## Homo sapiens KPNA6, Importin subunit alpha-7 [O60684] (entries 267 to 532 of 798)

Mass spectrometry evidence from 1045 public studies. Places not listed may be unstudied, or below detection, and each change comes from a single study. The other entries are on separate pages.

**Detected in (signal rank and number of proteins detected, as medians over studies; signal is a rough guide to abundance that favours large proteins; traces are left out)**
- intestinal epithelial cell monolayers — rank 1500 of 5500 (1 study)
- ovarian tumor — rank 1900 of 8100 (2 studies, 1700 to 2000)
- LN-18 cells — rank 990 of 2300 (1 study)
- iPSC-derived astrocytes — rank 1700 of 6800 (2 studies, 820 to 2600)
- DLD-1 cells — rank 1400 of 4200 (8 studies, middle half 1200 to 2000)
- SQ20B cells — rank 1200 of 3200 (1 study)
- SCC13 cells — rank 1400 of 4400 (1 study)
- Burkitt lymphoma tumor — rank 1500 of 4900 (1 study)
- UM-UC-3 cells — rank 1400 of 4100 (2 studies, 630 to 2100)
- Ramos cells — rank 1600 of 5500 (4 studies, 1200 to 2300)
- GAMG cells — rank 1800 of 7000 (2 studies, 1400 to 2100)
- low-grade serous ovarian carcinoma cell lines — rank 1600 of 5500 (1 study)
- HSMM-C3 cells — rank 1400 of 4100 (1 study)
- cerebral organoids — rank 1800 of 6800 (5 studies, 1000 to 2300)
- hippocampal graft (Homo sapiens with Mus musculus) — rank 1900 of 7600 (1 study)
- HEK293A cells — rank 1400 of 4400 (1 study)
- jejunal enteroids — rank 1800 of 6700 (1 study)
- DKFZ-BT40 cells — rank 1600 of 5600 (1 study)
- H4 neuroglioma cells — rank 1300 of 3500 (1 study)
- fibroblasts — rank 1800 of 6800 (5 studies, 1200 to 2700)
- PNT1A cells — rank 1600 of 5300 (1 study)
- SUM159PT cells — rank 1600 of 5600 (5 studies, 980 to 2100)
- hepatic stellate cells — rank 1700 of 6400 (1 study)
- myoblasts — rank 1300 of 3400 (1 study)
- Huh7 cells — rank 1800 of 7300 (10 studies, middle half 1200 to 2300)
- AsPC-1 cells — rank 1600 of 5300 (2 studies, 1200 to 2000)
- KBM-7 cells — rank 1900 of 7500 (1 study)
- Flp-In T-REx 293 cells — rank 2000 of 8300 (1 study)
- A549 cells — rank 1700 of 6300 (24 studies, middle half 1300 to 2700)
- naive T cells — rank 1600 of 5400 (1 study)
- CA1 region of hippocampus — rank 1600 of 5300 (1 study)
- RCC4 cells — rank 1700 of 6300 (1 study)
- microglia — rank 1900 of 7200 (1 study)
- DAOY cells — rank 1700 of 5900 (2 studies, 890 to 2500)
- HMy2.C1R cells — rank 1900 of 7700 (1 study)
- MM.1S cells — rank 1700 of 5900 (7 studies, 950 to 3500)
- granulosa cells — rank 1400 of 4200 (2 studies, 1300 to 1600)
- cerebellum — rank 1300 of 3600 (2 studies, 1100 to 1500)
- KM12C cells — rank 1800 of 6800 (1 study)
- BLM cells — rank 1900 of 7700 (1 study)
- Huh7 cells (Homo sapiens with Zika virus) — rank 940 of 1800 (1 study)
- KM12 cells — rank 1600 of 5500 (2 studies, 1200 to 2100)
- adipocytes — rank 1400 of 3700 (2 studies, 1200 to 1600)
- appendix — rank 1000 of 2000 (1 study)
- sperm — rank 1300 of 3300 (8 studies, middle half 880 to 1400)
- NCH82 cells — rank 1100 of 2600 (1 study)
- SUIT-2.028 cells — rank 930 of 1700 (1 study)
- T2 cells — rank 1500 of 4700 (1 study)
- IMR-32 cells — rank 1300 of 3200 (1 study)
- THP-1 macrophages — rank 1700 of 5500 (7 studies, 1100 to 2600)
- frontal cortex — rank 1600 of 5100 (2 studies, 1100 to 2200)
- HT-1080 cells — rank 1800 of 6600 (4 studies, 1200 to 2800)
- cortical neurons — rank 1000 of 2200 (1 study)
- HK-2 cells — rank 1500 of 4600 (2 studies, 600 to 2500)
- NCI-H23 cells — rank 1700 of 5400 (2 studies, 890 to 2500)
- A-498 cells — rank 2000 of 7400 (1 study)
- Huh7 cells (Homo sapiens with Dengue virus) — rank 970 of 1800 (1 study)
- SW620 cells — rank 1800 of 6500 (5 studies, 1500 to 2400)
- SNU-C5 cells (Homo sapiens with Escherichia coli) — rank 2200 of 9100 (1 study)
- HaCaT cells — rank 1600 of 4900 (6 studies, 780 to 2600)
- iPSC-derived endothelial cells — rank 1900 of 6700 (1 study)
- premotor cortex — rank 1400 of 3700 (1 study)
- infected red blood cells (Plasmodium falciparum with Homo sapiens) — rank 1000 of 1900 (1 study)
- WM239A cells — rank 2000 of 7200 (1 study)
- osteosarcoma cells — rank 2000 of 7100 (1 study)
- hematopoietic stem cells — rank 1400 of 3500 (1 study)
- IMR-90 cells — rank 2000 of 7500 (1 study)
- H1792 cells — rank 1300 of 2900 (1 study)
- 1BR3-hTERT cells — rank 2000 of 7400 (1 study)
- RC-K8 cells — rank 2100 of 7800 (1 study)
- bone marrow mesenchymal stem cells — rank 1800 of 5500 (2 studies, 1100 to 2400)
- Huh7 cells (Homo sapiens with Poliovirus) — rank 1000 of 1800 (1 study)
- liver sinusoidal endothelial cells — rank 2000 of 6800 (1 study)
- 1321N1 cells — rank 2500 of 11000 (1 study)
- dermal microvascular endothelial cells — rank 2000 of 6700 (2 studies, 1800 to 2100)
- Calu-3 cells — rank 2100 of 7400 (2 studies, 1700 to 2500)
- SNU-C5 cells — rank 2200 of 8000 (1 study)
- bone marrow mesenchymal stromal cells — rank 1700 of 4800 (2 studies, 1600 to 1800)
- mammary epithelial and breast cancer cell lines — rank 1600 of 4300 (1 study)
- CD4+ CAR-T cells — rank 1700 of 5100 (1 study)
- SiHa cells (Homo sapiens with Human papillomavirus type 16) — rank 1500 of 3900 (1 study)
- pancreatic neuroendocrine neoplasm — rank 2000 of 7000 (1 study)
- thoracic aorta — rank 2000 of 6800 (1 study)
- Huh7 xenograft tumor (Homo sapiens with Mus musculus) — rank 1600 of 4400 (1 study)
- H292 cells — rank 1000 of 1700 (1 study)
- cervical squamous cell carcinoma cells — rank 2000 of 6300 (1 study)
- olfactory neuroepithelial cells — rank 1300 of 2900 (1 study)
- HCT-15 cells — rank 1900 of 5900 (2 studies, 860 to 2900)
- imBMEP-A cells — rank 1500 of 3500 (1 study)
- limbal epithelial stem cells — rank 1600 of 4100 (1 study)
- HaCaT cells (Homo sapiens with Human alphaherpesvirus 1) — rank 1900 of 5800 (1 study)
- OKF6/TERT1 cells — rank 1600 of 4100 (1 study)
- AMO-1 cells — rank 1800 of 5300 (1 study)
- patient-derived tumoroids — rank 2000 of 6600 (1 study)
- T24 cells — rank 1900 of 5700 (3 studies, 340 to 2400)
- craniopharyngioma — rank 1500 of 3600 (1 study)
- Huh1 cells — rank 1900 of 5900 (2 studies, 1300 to 2500)
- ChiPS4 cells — rank 1500 of 3900 (1 study)
- Panc 10.05 cells — rank 1800 of 5500 (1 study)
- MEG-01 cells — rank 2100 of 7300 (2 studies, 2100 to 2200)
- THP-1 macrophages (Homo sapiens with Vaccinia virus) — rank 2100 of 7200 (1 study)
- myoblasts (Homo sapiens with Zika virus) — rank 1400 of 3300 (1 study)
- SK-OV-3 cells — rank 1700 of 4800 (3 studies, 1100 to 2200)
- Purkinje cells — rank 1500 of 3400 (1 study)
- articular chondrocytes — rank 2100 of 7200 (1 study)
- cytotrophoblast progenitor cells — rank 1400 of 2900 (1 study)
- THP-1 cells — rank 1900 of 5500 (14 studies, middle half 1600 to 2600)
- urothelial tumoroids — rank 1600 of 3800 (1 study)
- C-33 A cells — rank 930 of 1400 (1 study)
- thrombus — rank 1200 of 2300 (1 study)
- glioblastoma stem cells — rank 1500 of 3400 (1 study)
- SK-BR-3 cells — rank 1900 of 5700 (2 studies, 1100 to 2700)
- 786-O cells — rank 1000 of 1600 (1 study)
- pancreas — rank 2000 of 6200 (3 studies, 1800 to 2100)
- A549 cells (Homo sapiens with Severe acute respiratory syndrome coronavirus 2) — rank 1700 of 4500 (3 studies, 1100 to 2100)
- coronary artery endothelial cells — rank 1600 of 3900 (4 studies, 1100 to 1900)
- 92-1 cells — rank 1400 of 2900 (1 study)
- brain organoids (Homo sapiens with Oropouche virus) — rank 1800 of 5200 (1 study)
- SW480 and SW620 cells — rank 1500 of 3700 (1 study)
- HUVEC — rank 2200 of 7500 (4 studies, 940 to 2800)
- CD34+ bone marrow cells — rank 1600 of 4100 (1 study)
- colorectal tumor — rank 2000 of 6100 (3 studies, 1900 to 2300)
- soleus muscle — rank 1800 of 4700 (2 studies, 1600 to 1900)
- Caki-1 cells — rank 1200 of 2200 (1 study)
- T cells — rank 1600 of 4000 (5 studies, 920 to 1800)
- MOLM-13 cells — rank 2300 of 7600 (2 studies, 2000 to 2500)
- myospheres — rank 1300 of 2500 (1 study)
- prefrontal cortex — rank 2400 of 8500 (1 study)
- CD34+ hematopoietic stem/progenitor cells — rank 2200 of 7000 (1 study)
- PANC-1 and stellate cell co-culture — rank 1200 of 2200 (1 study)
- BT40 cells — rank 1800 of 4600 (1 study)
- neural stem cell spheroids — rank 1300 of 2600 (1 study)
- iPSC-derived cardiac cells — rank 2200 of 6800 (1 study)
- exocrine pancreas — rank 2000 of 5800 (2 studies, 1500 to 2500)
- hippocampus — rank 1700 of 4200 (3 studies, 1500 to 2000)
- KG-1a cells — rank 2000 of 6000 (1 study)
- UT-7 cells — rank 2000 of 5900 (1 study)
- ovarian carcinoma — rank 1700 of 4400 (1 study)
- HFF-1 cells — rank 1800 of 4700 (4 studies, 1200 to 2400)
- melanoma — rank 2300 of 7300 (3 studies, 1900 to 2300)
- pancreatic duct-like organoids — rank 1900 of 5200 (2 studies, 1700 to 2100)
- breast — rank 2100 of 6600 (2 studies, 1600 to 2700)
- entorhinal cortex — rank 1800 of 4800 (1 study)
- enteroids — rank 2100 of 6300 (1 study)
- UPMM3 cells — rank 1500 of 3200 (1 study)
- differentiated neural progenitor cells — rank 2000 of 5900 (1 study)
- LS174T cells — rank 2100 of 6000 (1 study)
- pericytes — rank 2100 of 6500 (1 study)
- HFF-1 cells (Homo sapiens with Human betaherpesvirus 5) — rank 1900 of 5100 (1 study)
- pericytes (Homo sapiens with Human immunodeficiency virus 1 with Severe acute respiratory syndrome coronavirus 2) — rank 2100 of 6500 (1 study)
- HepG2 cells — rank 2100 of 6000 (20 studies, middle half 1500 to 2800)
- BE(2)-C cells — rank 2000 of 5400 (2 studies, 1400 to 2500)
- Ishikawa cells — rank 2000 of 5400 (2 studies, 1900 to 2100)
- 22Rv1 cells — rank 1900 of 5200 (7 studies, 1200 to 2400)
- skeletal muscle myotubes — rank 1500 of 3300 (1 study)
- cancer cell lines — rank 2200 of 6900 (2 studies, 2000 to 2400)
- double-positive cells — rank 2000 of 5800 (1 study)
- RPTEC/TERT1 cells — rank 1700 of 4000 (1 study)
- UPMM2 cells — rank 1500 of 3000 (1 study)
- HEL92.1.7 cells — rank 2100 of 5800 (1 study)
- fibroblasts (Homo sapiens with Human betaherpesvirus 5) — rank 2200 of 6900 (1 study)
- occipital cortex — rank 1700 of 3800 (1 study)
- ReN-derived astrocytes — rank 1300 of 2300 (1 study)
- tumor — rank 2100 of 6200 (1 study)
- OVCAR-3 cells — rank 2500 of 8700 (2 studies, 2500 to 2600)
- skeletal muscle — rank 1800 of 4200 (5 studies, 1300 to 3200)
- neural progenitor cells — rank 2200 of 6500 (4 studies, 980 to 2600)
- OCI-AML3 cells — rank 1800 of 4300 (3 studies, 800 to 2200)
- HFF-1 cells (Homo sapiens with Monkeypox virus) — rank 1500 of 3000 (1 study)
- 293T cells (Homo sapiens with Severe acute respiratory syndrome coronavirus 2) — rank 2400 of 7600 (1 study)
- WM-266-4 cells — rank 1400 of 2500 (1 study)
- olfactory bulb — rank 1500 of 3000 (2 studies, 1100 to 1900)
- iPSC-derived neural cells — rank 2500 of 8300 (1 study)
- cardiac fibroblasts — rank 1600 of 3200 (2 studies, 1400 to 1700)
- SW1463 cells — rank 2600 of 8600 (1 study)
- H1975 cells — rank 1500 of 3000 (1 study)
- MOLT-4 cells — rank 2100 of 5600 (2 studies, 1100 to 3000)
- astrocytes (Homo sapiens with Severe acute respiratory syndrome coronavirus 2) — rank 2100 of 5600 (1 study)
- dermal lymphatic endothelial cells — rank 1900 of 4600 (1 study)
- Huh7 cells (Homo sapiens with Severe acute respiratory syndrome coronavirus 2) — rank 2100 of 5900 (2 studies, 2000 to 2300)
- Jurkat cells — rank 2300 of 6800 (11 studies, middle half 1800 to 3000)
- PL-21 cells — rank 2100 of 5700 (1 study)
- brainstem — rank 1800 of 4000 (1 study)
- pericytes (Homo sapiens with Severe acute respiratory syndrome coronavirus 2) — rank 2200 of 6500 (1 study)
- myocardium — rank 2200 of 6000 (1 study)
- JeKo-1 cells — rank 2100 of 5500 (1 study)
- monocyte-derived macrophages — rank 2100 of 5700 (6 studies, 1400 to 2800)
- BeWo b30 cells — rank 1800 of 4000 (1 study)
- SD-1 cells — rank 2100 of 5700 (1 study)
- retinal pigment epithelium — rank 2400 of 7100 (1 study)
- 293T cells — rank 2400 of 7600 (1 study)
- stem cell-derived cerebral organoids — rank 2100 of 5600 (1 study)
- chronic lymphocytic leukemia cells — rank 1700 of 3800 (3 studies, 1700 to 1900)
- ovarian clear cell carcinoma cells — rank 2200 of 6100 (1 study)
- circulating osteoprogenitor cells — rank 1500 of 2900 (1 study)
- pancreatic tumor — rank 2600 of 8200 (2 studies, 2300 to 2800)
- U1 cells (Homo sapiens with Human immunodeficiency virus 1) — rank 2300 of 6400 (1 study)
- head and neck squamous cell carcinoma tumor — rank 2700 of 9200 (1 study)
- OCI-Ly1 cells — rank 2500 of 7900 (1 study)
- astrocytes (Homo sapiens with Human immunodeficiency virus 1 with Severe acute respiratory syndrome coronavirus 2) — rank 2100 of 5600 (1 study)
- neurons — rank 2200 of 5800 (1 study)
- SW480 cells — rank 2400 of 6900 (7 studies, 1400 to 3200)
- osteoblasts — rank 2400 of 7100 (1 study)
- HepaRG cells — rank 1400 of 2300 (2 studies, 1300 to 1400)
- kidney cortex — rank 2300 of 6200 (1 study)
- UMRC-2 cells — rank 1400 of 2400 (1 study)
- SEM cells — rank 2600 of 8100 (1 study)
- colorectal adenoma — rank 2100 of 5200 (2 studies, 1500 to 2700)
- MUTZ-3 cells — rank 1900 of 4200 (1 study)
- HT-29 cells — rank 2500 of 7500 (5 studies, 1500 to 2700)
- brainstem organoids — rank 1600 of 3000 (1 study)
- induced hepatocytes — rank 2200 of 5900 (1 study)
- KG-1 cells — rank 2300 of 6000 (1 study)
- NB4 cells — rank 2300 of 6000 (1 study)
- colon organoids — rank 2500 of 7500 (1 study)
- cultured adipocytes — rank 2300 of 6000 (1 study)
- dentate gyrus — rank 2100 of 4900 (1 study)
- urothelial tumor cells — rank 1800 of 3700 (1 study)
- iPSC-derived cardioids — rank 2000 of 4600 (1 study)
- leukemic stem/progenitor cells — rank 2600 of 7800 (1 study)
- lung microvascular endothelial cells — rank 2000 of 4600 (1 study)
- blood neutrophils — rank 1900 of 4000 (6 studies, 1300 to 2500)
- HEL cells — rank 2200 of 5500 (1 study)
- TEX cells — rank 2500 of 6800 (1 study)
- MV4-11 cells — rank 2400 of 6300 (6 studies, 2200 to 2500)
- A549 cells (Homo sapiens with Influenza A virus) — rank 2800 of 8600 (3 studies, 2700 to 3200)
- heart left ventricle — rank 2200 of 5500 (3 studies, 880 to 3500)
- OV81.2 cells — rank 2500 of 7200 (1 study)
- OCI-AML5 cells — rank 2300 of 5900 (1 study)
- HLE-B3 cells — rank 2000 of 4600 (1 study)
- left ventricle — rank 2100 of 5000 (3 studies, 1400 to 2700)
- bone marrow plasma cells — rank 2300 of 5900 (1 study)
- NB1 cells — rank 2800 of 8300 (2 studies, 2200 to 3300)
- SK-MEL-147 cells — rank 2700 of 8000 (1 study)
- anterior lens capsule — rank 2200 of 5500 (1 study)
- skin-derived mast cells — rank 1900 of 4100 (1 study)
- UPMD2 cells — rank 1700 of 3200 (1 study)
- SNU-423 cells — rank 2500 of 6600 (1 study)
- parietal cortex — rank 1900 of 3700 (1 study)
- EOL-1 cells — rank 2300 of 5900 (1 study)
- monocyte-derived mature dendritic cells (Homo sapiens with Human alphaherpesvirus 1) — rank 1900 of 3900 (1 study)
- U937 cells — rank 2300 of 5800 (5 studies, 2100 to 3100)
- esophagus — rank 2300 of 5800 (3 studies, 1300 to 3400)
- NCI-H1975 cells — rank 2300 of 5500 (2 studies, 2100 to 2500)
- fibroblasts (Homo sapiens with Murine respirovirus) — rank 2600 of 7300 (1 study)
- exocrine pancreas parenchyma — rank 2400 of 5900 (1 study)
- perirhinal cortex — rank 2200 of 4900 (1 study)
- PLB-985 cells — rank 2400 of 5900 (1 study)
- SK-MEL-28 cells — rank 3200 of 11000 (1 study)
- intrahepatic cholangiocarcinoma cell lines — rank 1600 of 2700 (1 study)
- mammary xenograft tumor (Homo sapiens with Mus musculus) — rank 2800 of 8100 (1 study)
- OMM2.3 cells — rank 1800 of 3300 (1 study)
- giant cell tumor of bone cells — rank 2600 of 7000 (1 study)
- 1411H cells — rank 1400 of 2100 (1 study)
- KYSE-270 cells — rank 2800 of 8300 (1 study)
- C3A cells — rank 1800 of 3400 (1 study)
- WI-38 cells — rank 1600 of 2500 (1 study)
- colon mucosa — rank 1800 of 3100 (2 studies, 1700 to 1900)
- HFFF2 cells — rank 2600 of 6700 (1 study)
- temporal cortex — rank 2200 of 4800 (2 studies, 1900 to 2400)
- stem cell-derived cardiomyocyte aggregates — rank 2000 of 4000 (1 study)
- HFFF-TERT fibroblasts (Homo sapiens with Human betaherpesvirus 5) — rank 2600 of 7000 (2 studies, 2600 to 2700)
- Hs 578T cells — rank 2400 of 5600 (2 studies, 1200 to 3600)
- macrophages — rank 1900 of 3600 (2 studies, 1600 to 2200)
- adrenal gland — rank 2500 of 6300 (3 studies, 2300 to 3300)
- coronary artery smooth muscle cells — rank 2000 of 4000 (1 study)